== PBANKA_1423300, DNA/RNA-binding protein Alba 1, putative, Plasmodium berghei ==

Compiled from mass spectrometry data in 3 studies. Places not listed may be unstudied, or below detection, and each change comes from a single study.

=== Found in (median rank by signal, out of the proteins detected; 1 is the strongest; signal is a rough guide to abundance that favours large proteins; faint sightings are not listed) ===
- zygotes — #23 of 1200 (1 study)
- schizonts — #54 of 1800 (1 study)
- salivary gland (Anopheles gambiae with Plasmodium berghei) — #940 of 3000 (1 study)

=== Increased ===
- Plasmodium berghei infection vs uninfected [salivary glands of adult female Anopheles gambiae mosquitoes]: quantified only in P. berghei infected (n=3)